PCNX1 (Pecanex-like protein 1), Homo sapiens

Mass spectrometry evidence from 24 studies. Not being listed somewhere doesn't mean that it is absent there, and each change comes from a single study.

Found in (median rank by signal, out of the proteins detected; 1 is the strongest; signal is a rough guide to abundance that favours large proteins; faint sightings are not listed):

• trophectoderm-like cells: rank 2100 of 8600 (1 study)
• heart left ventricle: rank 1500 of 2500 (1 study)
• Ewing sarcoma cells: rank 3400 of 7300 (1 study)
• NCI-H2030 cells: rank 3900 of 6200 (1 study)
• D283 Med cells: rank 5500 of 9600 (1 study)
• mesenchymal stem cells: rank 4700 of 6800 (1 study)
• iPSC-derived macrophages: rank 6000 of 9100 (1 study)

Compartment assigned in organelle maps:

• plasma membrane: U2OS cells

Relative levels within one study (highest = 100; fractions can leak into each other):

• SUM149PT cells 100, MDA-MB-157 cells 98, BT-20 cells 78, HCC1143 cells 70, down to T47D cells 50
• TALL-104 cells 100, CCRF-HSB-2 cells 70, CCRF-SB cells 69, KARPAS-45 cells 68, down to SUP-B15 cells 25

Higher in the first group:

• cultured human cells (FamC set); Torin plus ATR inhibitor vs Torin alone: 1.4x (n=4)
• human DLD-1 colorectal cancer cells; WEHI-092 (10 µM, 6 h) vs DMSO: quantified only in WEHI-092 6 h (n=5)
• human DLD-1 colorectal adenocarcinoma cells; WEHI-092 (6 h) vs DMSO: quantified only in WEHI-092 6 h (n=5)
• lysosomes purified from human HEK293T cells; LYSET knockout vs wild type: 2.3x (n=3)
• human HT-1080 fibrosarcoma cells; elesclomol with CuCl2 vs vehicle (DMSO): 1.3x (n=3)
• human HT-1080 fibrosarcoma cells; RSL3 vs vehicle (DMSO): 1.5x (n=3)
• human Huh7 hepatoma cells; 10 mM FAC vs untreated: 1.6x (n=4)
• human PaTu-8902 pancreatic cancer cells; 500 nM brequinar (7 days) vs DMSO: 1.4x (n=3)
• human PaTu-8902 pancreatic cancer cells; 5 uM brequinar (7 days) vs DMSO: 1.4x (n=3)
• human SEM B-cell acute lymphoblastic leukemia cells carrying an auxin-inducible degron on CTCF; CTCF degradation by IAA (48 h) vs untreated: 1.4x (n=3)

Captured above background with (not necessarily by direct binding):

• streptavidin pull-downs from human HEK293T cells; miniTurbo-CSNK1G1 (30 min biotin) vs miniTurbo-V5 alone (60 min biotin): quantified only in CK1γ1 bait (n=3)

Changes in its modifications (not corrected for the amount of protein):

• S111 phosphorylation (Q96RV3): human PANC-1 pancreatic carcinoma cells; vvDD-IL2 vaccinia virus infection vs mock: 1.8x higher (n=4)
• S117 phosphorylation (Q96RV3): human MIA PaCa-2 cells; 10% serum (10 min) vs untreated: 1.9x higher (n=4)
• S121 phosphorylation (Q96RV3): human BT-474 cells; 10% serum (10 min) vs untreated: 2.4x higher (n=4)
• S121 phosphorylation (Q96RV3): human MIA PaCa-2 cells; 10% serum (10 min) vs untreated: 4.7x lower (n=4)
• S147 phosphorylation (Q96RV3): human PANC-1 pancreatic carcinoma cells; vvDD-IL2 vaccinia virus infection vs mock: 1.3x higher (n=4)
• S2152 phosphorylation (Q96RV3): human PANC-1 pancreatic carcinoma cells; vvDD-IL2 vaccinia virus infection vs mock: 1.4x higher (n=4)
• S323 phosphorylation (Q96RV3): human cardiac myocytes (HCM) in culture; 10% serum (10 min) vs untreated: 1.7x lower (n=4)
• S571 phosphorylation (Q96RV3): human retinal pigment epithelial cells; USP7 inhibitor (2 h) vs untreated: 1.3x lower (n=3)
• S571 phosphorylation (Q96RV3): human retinal pigment epithelial cells; USP7 inhibitor (4 h) vs untreated: 1.3x lower (n=2)
• S571 phosphorylation (Q96RV3): human retinal pigment epithelial cells; okadaic acid vs untreated: 1.5x lower (n=3)
• S571 phosphorylation (Q96RV3): human RPE-1 retinal pigment epithelial cells; DYRK1A(WT)-SFB overexpression vs parental: 1.5x higher (n=4)
• S571 phosphorylation (Q96RV3): human RPE-1 retinal pigment epithelial cells; kinase-dead DYRK1A(K188R)-SFB vs wild-type DYRK1A-SFB overexpression: 1.5x lower (n=4)
• S670 phosphorylation (Q96RV3): human RPE1 epithelial cells; DYRK1B-SFB overexpression (doxycycline, 36 h) vs DYRK1B control line: 1.4x higher (n=2)
• S679 and/or T681 and/or S683 phosphorylation (Q96RV3): human PANC-1 pancreatic carcinoma cells; vvDD-IL2 vaccinia virus infection vs mock: 1.6x higher (n=4)
• S692 phosphorylation (Q96RV3): human HaCaT cells; 10% serum (10 min) vs untreated: 7.6x higher (n=4)
• S719 phosphorylation (Q96RV3): human BL-2 Burkitt lymphoma cells; 30 min anti-IgM stimulation vs unstimulated, both with DMSO solvent: 1.4x higher (n=2)
• S904 phosphorylation (Q96RV3): human cardiac myocytes (HCM) in culture; 10% serum (10 min) vs untreated: 4.9x lower (n=4)
• T137 phosphorylation (Q96RV3): human ML-1 cells; 10% serum (10 min) vs untreated: 2.9x higher (n=4)
• T137 phosphorylation (Q96RV3): human RPE-1 retinal pigment epithelial cells; DYRK1A(WT)-SFB overexpression vs parental: 1.6x higher (n=4)
• T137 phosphorylation (Q96RV3): human RPE-1 retinal pigment epithelial cells; kinase-dead DYRK1A(K188R)-SFB vs wild-type DYRK1A-SFB overexpression: 1.7x lower (n=4)